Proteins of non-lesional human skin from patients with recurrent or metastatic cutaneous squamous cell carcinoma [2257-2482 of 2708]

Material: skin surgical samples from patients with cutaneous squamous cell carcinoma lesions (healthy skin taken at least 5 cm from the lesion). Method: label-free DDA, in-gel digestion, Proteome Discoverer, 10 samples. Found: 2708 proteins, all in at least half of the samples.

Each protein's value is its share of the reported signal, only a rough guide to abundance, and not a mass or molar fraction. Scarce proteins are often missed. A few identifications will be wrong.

rank	symbol	protein	abundance (ppm)	seen in
2257	CLTB	Clathrin light chain B	3.5	10/10
2258	CD1A	T-cell surface glycoprotein CD1a	3.4	9/10
2259	NCF4	Neutrophil cytosol factor 4	3.4	10/10
2260	STX7	Syntaxin-7	3.4	5/10
2261	RP2	Protein XRP2	3.4	10/10
2262	MCU	Calcium uniporter protein, mitochondrial	3.4	8/10
2263	TBC1D4	TBC1 domain family member 4	3.4	7/10
2264	LANCL2	LanC-like protein 2	3.4	9/10
2265	RIDA	2-iminobutanoate/2-iminopropanoate deaminase	3.4	7/10
2266	DRG2	Developmentally-regulated GTP-binding protein 2	3.4	8/10
2267	FKBP11	Peptidylprolyl isomerase	3.4	10/10
2268	ANK2	Ankyrin-2	3.4	9/10
2269	XRN2	5'-3' exoribonuclease 2	3.4	10/10
2270	UMPS	Uridine 5'-monophosphate synthase	3.4	9/10
2271	PMPCB	Mitochondrial-processing peptidase subunit beta	3.4	10/10
2272	BASP1	Brain acid soluble protein 1	3.4	6/10
2273	STAT5B	Signal transducer and activator of transcription 5B	3.4	9/10
2274	NUP133	Nuclear pore complex protein Nup133	3.4	9/10
2275	SLFN5	Schlafen family member 5	3.4	10/10
2276	TBC1D15	TBC1 domain family member 15	3.3	10/10
2277	IFIT3	Interferon-induced protein with tetratricopeptide repeats 3	3.3	8/10
2278	ITGB5	Integrin beta	3.3	9/10
2279	MCM2	DNA replication licensing factor MCM2	3.3	10/10
2280	SEL1L	Protein sel-1 homolog 1	3.3	9/10
2281	TIMP1	Metalloproteinase inhibitor 1	3.3	10/10
2282	ARAP1	Arf-GAP with Rho-GAP domain, ANK repeat and PH domain-containing protein 1	3.3	10/10
2283	CLIC2	Chloride intracellular channel protein 2	3.3	9/10
2284	TXNRD1	Thioredoxin-disulfide reductase	3.3	10/10
2285	MPP1	55 kDa erythrocyte membrane protein	3.3	6/10
2286	ACSF3	Malonate--CoA ligase ACSF3, mitochondrial	3.2	10/10
2287	THOC2	THO complex subunit 2	3.2	9/10
2288	RANBP3	Ran-binding protein 3	3.2	10/10
2289	IRGQ	Immunity-related GTPase family Q protein	3.2	10/10
2290	EFEMP2	EGF-containing fibulin-like extracellular matrix protein 2	3.2	7/10
2291	ITIH3	Inter-alpha-trypsin inhibitor heavy chain H3	3.2	10/10
2292	PSAPL1	Proactivator polypeptide-like 1	3.2	9/10
2293	PRNP	Major prion protein	3.2	10/10
2294	KLC1	Kinesin light chain	3.2	9/10
2295	CNN3	Calponin-3	3.2	10/10
2296	PERP	p53 apoptosis effector related to PMP-22	3.2	9/10
2297	COX7A2	Cytochrome c oxidase subunit 7A2, mitochondrial	3.1	8/10
2298	MTREX	Exosome RNA helicase MTR4	3.1	9/10
2299	PTRH2	Aminoacyl-tRNA hydrolase	3.1	9/10
2300	SLC25A22	Mitochondrial glutamate carrier 1	3.1	7/10
2301	PSMG1	Proteasome assembly chaperone 1	3.1	10/10
2302	NUP43	Nucleoporin Nup43	3.1	10/10
2303	HEATR1	HEAT repeat-containing protein 1	3.1	9/10
2304	CLCA2	Calcium-activated chloride channel regulator 2	3.1	10/10
2305	FBXO7	F-box only protein 7	3.1	10/10
2306	PPP2R5A	Serine/threonine-protein phosphatase 2A 56 kDa regulatory subunit alpha isoform	3	8/10
2307	FUNDC2	FUN14 domain-containing protein 2	3	8/10
2308	RAB3GAP2	Rab3 GTPase-activating protein non-catalytic subunit	3	10/10
2309	YES1	Tyrosine-protein kinase	3	9/10
2310	KRT23	Keratin, type I cytoskeletal 23	3	6/10
2311	DIP2B	Disco-interacting protein 2 homolog B	3	10/10
2312	STIM1	Stromal interaction molecule 1	3	9/10
2313	ANGPTL2	Angiopoietin-related protein 2	3	6/10
2314	DNAJA3	DnaJ homolog subfamily A member 3, mitochondrial	3	8/10
2315	CCNY	Cyclin-Y	3	9/10
2316	AGO1	Protein argonaute-1	3	10/10
2317	CLASP1	CLIP-associating protein 1	3	9/10
2318	GTPBP4	GTP-binding protein 4	3	9/10
2319	DYSF	Dysferlin	3	9/10
2320	NDUFA10	NADH dehydrogenase [ubiquinone] 1 alpha subcomplex subunit 10, mitochondrial	3	9/10
2321	WDFY1	WD repeat and FYVE domain-containing protein 1	3	9/10
2322	RAB31	Ras-related protein Rab-31	3	10/10
2323	COPG2	Coatomer subunit gamma-2	3	10/10
2324	IFI35	Interferon-induced 35 kDa protein	3	10/10
2325	PDLIM4	PDZ and LIM domain protein 4	2.9	10/10
2326	NAT10	RNA cytidine acetyltransferase	2.9	10/10
2327	IGHV3-43	Immunoglobulin heavy variable 3-43	2.9	8/10
2328	RAB12	Ras-related protein Rab-12	2.9	10/10
2329	SUSD2	Sushi domain-containing protein 2	2.9	10/10
2330	HECTD3	E3 ubiquitin-protein ligase HECTD3	2.9	10/10
2331	DARS2	Aspartate--tRNA ligase, mitochondrial	2.9	10/10
2332	ARMC10	Armadillo repeat-containing protein 10	2.9	10/10
2333	DDX60	Probable ATP-dependent RNA helicase DDX60	2.9	10/10
2334	SRP54	Signal recognition particle 54 kDa protein	2.8	9/10
2335	GHDC	GH3 domain-containing protein	2.8	10/10
2336	CSRP2	Cysteine and glycine-rich protein 2	2.8	8/10
2337	HMCN1	Hemicentin-1	2.8	8/10
2338	KRT28	Keratin, type I cytoskeletal 28	2.8	6/10
2339	NUP98	Nuclear pore complex protein Nup98-Nup96	2.7	10/10
2340	EIF2AK2	Interferon-induced, double-stranded RNA-activated protein kinase	2.7	8/10
2341	ACBD3	Golgi resident protein GCP60	2.7	9/10
2342	PTK6	Protein-tyrosine kinase 6	2.7	10/10
2343	PREB	Prolactin regulatory element-binding protein	2.7	6/10
2344	CIAO2B	Cytosolic iron-sulfur assembly component 2B	2.7	10/10
2345	CD82	CD82 antigen	2.7	6/10
2346	COL4A2	Collagen alpha-2(IV) chain	2.7	10/10
2347	CHMP4B	Charged multivesicular body protein 4b	2.7	7/10
2348	UBXN4	UBX domain-containing protein 4	2.7	8/10
2349	USP39	Ubiquitin carboxyl-terminal hydrolase 39	2.7	9/10
2350	CERS3	Ceramide synthase 3	2.7	9/10
2351	MAPK13	Mitogen-activated protein kinase 13	2.7	9/10
2352	TMTC3	Protein O-mannosyl-transferase TMTC3	2.7	9/10
2353	WASHC4	WASH complex subunit 4	2.7	9/10
2354	LARP1B	La-related protein 1B	2.7	10/10
2355	ALG2	Alpha-1,3/1,6-mannosyltransferase ALG2	2.7	8/10
2356	VPS16	Vacuolar protein sorting-associated protein 16 homolog	2.7	7/10
2357	TGM2	Protein-glutamine gamma-glutamyltransferase 2	2.6	10/10
2358	NTMT1	N-terminal Xaa-Pro-Lys N-methyltransferase 1	2.6	10/10
2359	RABGGTA	Geranylgeranyl transferase type-2 subunit alpha	2.6	10/10
2360	SEPTIN6	Septin-6	2.6	7/10
2361	TPPP3	Tubulin polymerization-promoting protein family member 3	2.6	6/10
2362	NHLRC2	NHL repeat-containing protein 2	2.6	10/10
2363	ADA	Adenosine deaminase	2.6	9/10
2364	LRRC1	Leucine-rich repeat-containing protein 1	2.6	9/10
2365	SRSF11	Serine/arginine-rich-splicing factor 11	2.6	7/10
2366	PSMB10	Proteasome subunit beta type-10	2.6	9/10
2367	VPS52	Vacuolar protein sorting-associated protein 52 homolog	2.6	8/10
2368	NT5DC1	5'-nucleotidase domain-containing protein 1	2.6	9/10
2369	RIC8A	Chaperone Ric-8A	2.6	9/10
2370	CUL4A	Cullin-4A	2.5	9/10
2371	ITIH5	Inter-alpha (Globulin) inhibitor H5, isoform CRA_e	2.5	9/10
2372	MAN2B1	Lysosomal alpha-mannosidase	2.5	8/10
2373	KIF13B	Kinesin-like protein KIF13B	2.5	10/10
2374	VRK1	Serine/threonine-protein kinase VRK1	2.5	7/10
2375	PON2	Paraoxonase	2.5	6/10
2376	SLC1A4	Neutral amino acid transporter A	2.5	10/10
2377	IGHV1-2	Immunoglobulin heavy variable 1-2	2.5	10/10
2378	STMN1	Stathmin	2.4	6/10
2379	HSPE1-MOB4	10 kDa heat shock protein, mitochondrial	2.4	8/10
2380	RBM14	RNA-binding protein 14	2.4	6/10
2381	CROT	Peroxisomal carnitine O-octanoyltransferase	2.4	6/10
2382	NFKB1	Nuclear factor NF-kappa-B p105 subunit	2.4	8/10
2383	EPB41L3	Band 4.1-like protein 3	2.4	8/10
2384	SON	Protein SON	2.4	10/10
2385	P3H3	Prolyl 3-hydroxylase 3	2.4	8/10
2386	MEAK7	MTOR-associated protein MEAK7	2.4	9/10
2387	CHI3L1	Chitinase-3-like protein 1	2.4	6/10
2388	SEC24A	Protein transport protein Sec24A	2.4	7/10
2389	SORBS1	Sorbin and SH3 domain-containing protein 1	2.4	10/10
2390	TRIM16	Tripartite motif-containing protein 16	2.4	10/10
2391	USP47	Ubiquitin carboxyl-terminal hydrolase 47	2.4	9/10
2392	FAM114A1	Protein NOXP20	2.4	10/10
2393	PYCR3	Pyrroline-5-carboxylate reductase 3	2.3	8/10
2394	LAD1	Ladinin-1	2.3	7/10
2395	RUFY1	RUN and FYVE domain-containing protein 1	2.3	9/10
2396	CSNK2A2	Casein kinase II subunit alpha'	2.3	9/10
2397	ATL2	Atlastin-2	2.3	9/10
2398	IKBKG	NF-kappa-B essential modulator	2.3	9/10
2399	CDIPT	CDP-diacylglycerol--inositol 3-phosphatidyltransferase	2.3	10/10
2400	METAP2	Methionine aminopeptidase 2	2.3	9/10
2401	FLAD1	FAD synthase	2.3	10/10
2402	ADPGK	ADP-dependent glucokinase	2.3	8/10
2403	MAP3K20	Mitogen-activated protein kinase kinase kinase 20	2.3	10/10
2404	TIMM50	Mitochondrial import inner membrane translocase subunit TIM50	2.3	9/10
2405	WDR36	WD repeat-containing protein 36	2.3	9/10
2406	CLYBL	Citramalyl-CoA lyase, mitochondrial	2.3	8/10
2407	CUL4B	Cullin-4B	2.3	9/10
2408	MYO1E	Unconventional myosin-Ie	2.3	8/10
2409	KPNA1	Importin subunit alpha-5	2.3	10/10
2410	STAG2	Cohesin subunit SA-2	2.2	10/10
2411	BYSL	Bystin	2.2	9/10
2412	NUDT1	Oxidized purine nucleoside triphosphate hydrolase	2.2	10/10
2413	MIOS	GATOR2 complex protein MIOS	2.2	10/10
2414	RPIA	Ribose-5-phosphate isomerase	2.2	9/10
2415	RNF213	E3 ubiquitin-protein ligase RNF213	2.2	10/10
2416	DNAJC9	DnaJ homolog subfamily C member 9	2.2	9/10
2417	RAP1A	Ras-related protein Rap-1A	2.2	9/10
2418	NHP2	Ribonucloprotein	2.2	8/10
2419	IAH1	Isoamyl acetate-hydrolyzing esterase 1 homolog	2.2	9/10
2420	LAMB3	Laminin subunit beta-3	2.2	8/10
2421	ERBIN	Erbin	2.2	10/10
2422	LPA	Apolipoprotein(a)	2.2	8/10
2423	WFS1	Wolframin	2.2	9/10
2424	XPO5	Exportin-5	2.2	10/10
2425	SMYD5	Protein-lysine N-trimethyltransferase SMYD5	2.2	9/10
2426	TOMM40	Mitochondrial import receptor subunit TOM40 homolog	2.1	8/10
2427	NPC1	NPC intracellular cholesterol transporter 1	2.1	10/10
2428	PPP2CB	Serine/threonine-protein phosphatase 2A catalytic subunit beta isoform	2.1	8/10
2429	PLCG2	1-phosphatidylinositol 4,5-bisphosphate phosphodiesterase gamma-2	2.1	10/10
2430	UBE2G1	Ubiquitin-conjugating enzyme E2 G1	2.1	10/10
2431	FKBP7	Peptidyl-prolyl cis-trans isomerase FKBP7	2.1	10/10
2432	SHBG	Sex hormone-binding globulin	2.1	9/10
2433	PES1	Pescadillo homolog	2.1	7/10
2434	GPR89B	Golgi pH regulator B	2.1	6/10
2435	SCFD2	Sec1 family domain-containing protein 2	2.1	9/10
2436	ACSM3	Acyl-coenzyme A synthetase ACSM3, mitochondrial	2.1	7/10
2437	NCEH1	Neutral cholesterol ester hydrolase 1	2	9/10
2438	DNAJC5	DnaJ homolog subfamily C member 5	2	8/10
2439	UGGT2	UDP-glucose:glycoprotein glucosyltransferase 2	2	10/10
2440	PITPNA	Phosphatidylinositol transfer protein alpha isoform	2	6/10
2441	MRPS27	28S ribosomal protein S27, mitochondrial	2	9/10
2442	MRPS35	Small ribosomal subunit protein mS35	2	9/10
2443	CNOT7	CCR4-NOT transcription complex subunit 7	2	9/10
2444	TPBG	Trophoblast glycoprotein	2	9/10
2445	ACACB	Acetyl-CoA carboxylase 2	2	6/10
2446	PRKG1	cGMP-dependent protein kinase 1	2	7/10
2447	ACSL4	Long-chain-fatty-acid--CoA ligase 4	2	8/10
2448	CYB5B	Cytochrome b5 type B	2	6/10
2449	MRPL39	39S ribosomal protein L39, mitochondrial	2	9/10
2450	VSNL1	Visinin-like protein 1	2	9/10
2451	NDUFC2	NADH dehydrogenase [ubiquinone] 1 subunit C2	1.9	6/10
2452	CPD	Carboxypeptidase D	1.9	8/10
2453	ABHD12	Lysophosphatidylserine lipase ABHD12	1.9	9/10
2454	GJB2	Gap junction beta-2 protein	1.9	7/10
2455	GLMN	Glomulin	1.9	9/10
2456	CPXM1	Probable carboxypeptidase X1	1.9	5/10
2457	FKBP15	FK506-binding protein 15	1.9	6/10
2458	CPSF1	Cleavage and polyadenylation specificity factor subunit 1	1.9	10/10
2459	NXN	Nucleoredoxin	1.9	9/10
2460	ELP3	Elongator complex protein 3	1.9	10/10
2461	ACE	Angiotensin-converting enzyme	1.9	6/10
2462	P4HA2	Prolyl 4-hydroxylase subunit alpha-2	1.9	6/10
2463	ATXN10	Ataxin-10	1.9	9/10
2464	PDP1	[Pyruvate dehydrogenase [acetyl-transferring]]-phosphatase 1, mitochondrial	1.9	10/10
2465	ARFGEF2	Brefeldin A-inhibited guanine nucleotide-exchange protein 2	1.9	9/10
2466	OAS2	2'-5'-oligoadenylate synthase 2	1.9	7/10
2467	TUBB3	Tubulin beta-3 chain	1.8	9/10
2468	CDK5	Cyclin-dependent kinase 5	1.8	9/10
2469	FHL3	Four and a half LIM domains protein 3	1.8	9/10
2470	RBM4	RNA-binding protein 4	1.8	8/10
2471	CYP4F22	Ultra-long-chain fatty acid omega-hydroxylase	1.8	8/10
2472	CES2	Cocaine esterase	1.8	8/10
2473	GAPVD1	GTPase-activating protein and VPS9 domain-containing protein 1	1.8	9/10
2474	CAMK1D	Calcium/calmodulin-dependent protein kinase type 1D	1.8	8/10
2475	TIGAR	Fructose-2,6-bisphosphatase TIGAR	1.8	8/10
2476	FYCO1	FYVE and coiled-coil domain-containing protein 1	1.8	9/10
2477	KLK13	Kallikrein-13	1.8	7/10
2478	PRKACB	cAMP-dependent protein kinase	1.8	9/10
2479	ARHGEF12	Rho guanine nucleotide exchange factor 12	1.8	6/10
2480	PLRG1	Pleiotropic regulator 1	1.8	8/10
2481	MARCHF5	E3 ubiquitin-protein ligase MARCHF5	1.8	8/10
2482	HPCAL1	Hippocalcin-like protein 1	1.7	8/10